**Free amino acids in rat mesenchymal stem cells grown on plain titanium**

Primary mesenchymal stem cells from young male rats were grown for seven days on plain titanium foil, the untreated reference surface of an implant-coating study. Washed cell pellets were extracted and their free amino acids were quantified against standard curves by targeted LC-MS/MS. The panel covers nineteen proteinogenic amino acids (all except alanine) plus hydroxyproline, which is made mainly by hydroxylation of proline within collagen.

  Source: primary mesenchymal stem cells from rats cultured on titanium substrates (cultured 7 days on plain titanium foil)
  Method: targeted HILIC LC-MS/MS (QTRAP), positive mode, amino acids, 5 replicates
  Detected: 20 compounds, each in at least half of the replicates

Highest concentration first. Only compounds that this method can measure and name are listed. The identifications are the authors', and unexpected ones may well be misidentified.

1. Glutamine
2. Lysine
3. Leucine
4. Arginine
5. Serine
6. Glutamic acid
7. Aspartic acid
8. Proline
9. Glycine
10. Tyrosine
11. Valine
12. Histidine
13. Threonine
14. Asparagine
15. Phenylalanine
16. Isoleucine
17. Methionine
18. Tryptophan
19. Cysteine
20. Hydroxyproline

Glutamine is the most abundant amino acid in the pool, in line with its role as a major carbon and nitrogen source for proliferating stromal cells. Hydroxyproline is at trace level, since free hydroxyproline comes mostly from collagen breakdown and not from synthesis.